## Arabidopsis thaliana HBS1 (Translation elongation factor EF1A/initiation factor IF2gamma family protein)

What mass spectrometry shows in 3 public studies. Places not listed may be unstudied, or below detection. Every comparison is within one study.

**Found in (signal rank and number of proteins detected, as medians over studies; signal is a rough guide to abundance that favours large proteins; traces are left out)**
- whole plant: #5200 of 10000 (1 study)
- seed: #5100 of 7800 (1 study)

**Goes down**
- shoots of 14-day-old Arabidopsis thaliana seedlings grown on MS Gelzan plates | proUBQ10::sfGFP-MfnG (OMY-producing) vs wild type | 2-fold (n=3)